Escherichia coli queD (6-carboxy-5,6,7,8-tetrahydropterin synthase) [P65870]

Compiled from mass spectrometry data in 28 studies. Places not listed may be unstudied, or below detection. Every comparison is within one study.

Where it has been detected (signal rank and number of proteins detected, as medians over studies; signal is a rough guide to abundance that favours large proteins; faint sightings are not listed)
- cultured cells (Escherichia coli with Escherichia virus T7)  rank 880 of 2700 (1 study)
- cultured cells (Escherichia coli with Escherichia phage hildybeyeler)  rank 950 of 2400 (1 study)
- biofilm  rank 950 of 2400 (1 study)
- cultured cells  rank 940 of 2000 (20 studies, middle half 780 to 1100)

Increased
- Escherichia coli BW25113 total proteome | combined ettA, uup, yheS and ybiT deletion vs wild type | 2-fold (n=2)
- Escherichia coli K-12 cells growing in LB | 90 min outgrowth vs stationary phase (0 min) | 8.5-fold (n=2)
- Escherichia coli ATCC 25922 grown to early stationary phase in Mueller-Hinton broth | nitroxoline-resistant mutant M1 vs wild type | 2.3-fold (n=4)
- Escherichia coli ATCC 25922 grown to early stationary phase in Mueller-Hinton broth | nitroxoline-resistant mutant M7 vs wild type | 2-fold (n=4)
- Escherichia coli K-12 MG1655 cultures | lon E240K suppressor vs rnpA49 parent, both at 40 C | 1.6-fold (n=2)
- Escherichia coli K-12 MG1655 cultures | 5x rnpA49 amplification vs rnpA49 parent, both at 40 C | 1.5-fold (n=2)

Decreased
- Escherichia coli K-12 DH5α cells grown in M9LB medium | early stationary phase vs exponential phase | 1.6-fold (n=3)